Title: CHFR (E3 ubiquitin-protein ligase CHFR) in Homo sapiens [Q96EP1]

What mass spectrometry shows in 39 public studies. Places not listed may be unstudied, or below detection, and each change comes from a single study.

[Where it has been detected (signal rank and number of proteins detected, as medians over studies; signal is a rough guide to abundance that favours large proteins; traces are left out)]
• blastocyst: #660 of 5800 (1 study)
• germinal vesicle oocytes: #950 of 6000 (1 study)
• 2-cell embryo: #1500 of 6100 (1 study)
• soleus muscle: #1700 of 5800 (1 study)
• PSN1 cells: #4000 of 8900 (1 study)
• iPSC-derived cardiac cells: #3600 of 6800 (1 study)
• HFFF-TERT fibroblasts (Homo sapiens with Human betaherpesvirus 5): #3500 of 6200 (1 study)
• EBC-1 cells: #4000 of 7100 (1 study)
• HMy2.C1R cells: #4400 of 7700 (1 study)
• MDA-MB-231 cells: #4900 of 9400 (1 study)
• THP-1 cells: #4400 of 7100 (1 study)
• HPAC cells: #4200 of 6100 (1 study)
• kidney tubular epithelial cells: #5200 of 9200 (1 study)
• embryoid bodies: #5500 of 9500 (1 study)
• K562 cells: #5000 of 7700 (1 study)
• SK-N-BE(2) cells: #5000 of 7600 (1 study)
• induced pluripotent stem cells: #5400 of 8800 (2 studies, 5100 to 5600)
• fibroblasts: #4900 of 7300 (1 study)
• SH-SY5Y cells: #5400 of 8900 (2 studies, 4700 to 6200)
• fibroblasts (Homo sapiens with Murine respirovirus): #5000 of 7300 (1 study)
• JJN-3 cells: #5600 of 8400 (1 study)
• PANC-1 cells: #5800 of 8600 (1 study)
• lentoid bodies: #5900 of 8700 (1 study)
• NCI-H929 cells: #5900 of 8500 (1 study)
• Huh7 cells: #6800 of 11000 (1 study)
• MDA-MB-468 cells: #6800 of 11000 (1 study)
• T-REx-293 cells: #6200 of 8900 (1 study)
• SK-MEL-28 cells: #6800 of 11000 (1 study)
• HEK293 cells: #7300 of 11000 (1 study)
• Merkel cell carcinoma xenograft tumor (Homo sapiens with Mus musculus): #7400 of 11000 (1 study)

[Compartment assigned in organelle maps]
• nucleus: NCI-H1975 cells, NCI-H2009 cells, NCI-H727 cells, SGBS preadipocytes

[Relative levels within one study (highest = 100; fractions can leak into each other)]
• Kasumi-10 cells 100, HPB-ALL cells 92, COG-LL-402h cells 71, BE-13 cells 70, down to MOLT-13 cells 2

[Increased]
• primary B cells isolated from human peripheral blood and cultured | EBV infection (4 days) vs uninfected | 1.5x (n=3)
• primary B cells isolated from human peripheral blood and cultured | EBV infection (7 days) vs uninfected | 1.6x (n=3)
• primary B cells isolated from human peripheral blood and cultured | EBV infection (14 days) vs uninfected | 1.5x (n=3)
• primary B cells isolated from human peripheral blood and cultured | EBV infection (28 days) vs uninfected | 1.6x (n=3)
• differentiated epithelial cells of human colon organoids grown in vitro vs stem cells of human colon organoids grown in vitro | differentiated cells vs stem cells | 1.8x (n=3)
• human HCC827 lung adenocarcinoma cells | gefitinib-resistant HCC827/GR vs parental HCC827 | quantified only in GR resistant (n=3)
• human induced pluripotent stem cells differentiated into keratinocytes in culture | passage 0 vs day 17 of differentiation | 1.6x (n=5)
• human MCF7 breast cancer cells | long-term estrogen-deprived (LTED) vs parental, both serum-starved and unstimulated | 2.7x (n=3)
• human SW620 colorectal adenocarcinoma cells vs human SW480 colorectal adenocarcinoma cells | SW620 vs SW480 cells | 2x (n=3)

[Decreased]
• H9 human embryonic stem cells differentiating into induced neurons by NGN2 induction | day 6 vs day 0 of neuronal differentiation | 1.5x (n=2)
• H9 human embryonic stem cells differentiating into induced neurons by NGN2 induction | day 10 vs day 0 of neuronal differentiation | 1.8x (n=2)
• H9 human embryonic stem cells differentiating into induced neurons by NGN2 induction | day 12 vs day 0 of neuronal differentiation | 1.7x (n=2)
• human MDA-MB-231 breast cancer cells | palbociclib (7 days) vs DMSO, in serum-containing medium | 1.5x (n=2)
• human MDA-MB-231 breast cancer cells | palbociclib (7 days) vs DMSO, serum-free medium for the last 24 h | 1.7x (n=3)
• human PC3 cells | compound T (48 h) vs DMSO | 2x (n=3)
• in vitro differentiated human SGBS adipocytes | 10 µM TBBPS vs DMSO (8 days) | 1.9x (n=4)

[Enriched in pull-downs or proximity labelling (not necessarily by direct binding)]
• streptavidin BioID pull-downs from human HEK293 T-REx Flp-In cells | METTL3-BirA* (C-terminal) pull-down vs NLS-BirA* | 36x (n=4)
• streptavidin BioID pull-downs from human HEK293 T-REx Flp-In cells | BirA*-METTL3 (N-terminal) pull-down vs NLS-BirA* | 2.1x (n=4)
• anti-GFP pull-downs from human U2OS (FRT) cells expressing GFP-tagged proteins | PARP1-GFP pull-down vs GFP alone, unirradiated | quantified only in PARP1 (n=4)

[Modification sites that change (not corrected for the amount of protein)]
• S205 phosphorylation (Q96EP1): human HaCaT cells | 10% serum (10 min) vs untreated | 3.9x higher (n=4)
• S214 phosphorylation (Q96EP1): human MIA PaCa-2 pancreatic cancer cells | MRTX1257 (24 h) vs DMSO | 1.7x higher (n=4)
• S214 phosphorylation (Q96EP1): human PANC-1 pancreatic carcinoma cells | vvDD-IL2 vaccinia virus infection vs mock | 1.4x lower (n=4)